## Mycolicibacterium smegmatis MSMEG_0505 (Probable sugar ABC transporter, substrate-binding protein, putative)

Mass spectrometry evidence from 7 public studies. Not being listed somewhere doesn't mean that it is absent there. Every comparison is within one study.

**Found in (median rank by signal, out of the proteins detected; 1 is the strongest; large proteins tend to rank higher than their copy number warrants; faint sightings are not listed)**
cultured cells — no. 1000 of 2700 (6 studies, 230 to 1800)

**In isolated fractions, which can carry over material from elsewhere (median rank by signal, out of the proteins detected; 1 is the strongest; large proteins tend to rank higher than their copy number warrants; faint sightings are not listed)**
cultured cells, ribosomes — no. 160 of 3100 (1 study)

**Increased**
ΔaltRP mutant vs wild type, both zinc-limited, in Mycolicibacterium smegmatis mc2155 altRP operon deletion mutant cultures vs Mycolicibacterium smegmatis mc2155 wild-type cultures: quantified only in ΔaltRP zinc-limited (n=3)

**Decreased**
altRP complement vs ΔaltRP mutant, both zinc-limited, in Mycolicibacterium smegmatis mc2155 altRP deletion mutant complemented with altRP in trans cultures vs Mycolicibacterium smegmatis mc2155 altRP operon deletion mutant cultures: 4.2× (n=3)

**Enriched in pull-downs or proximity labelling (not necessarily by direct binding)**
HA-Mce4A pull-down vs HA control, in anti-HA immunoprecipitates from Mycolicibacterium smegmatis mc2155 cultures: 25× (n=2)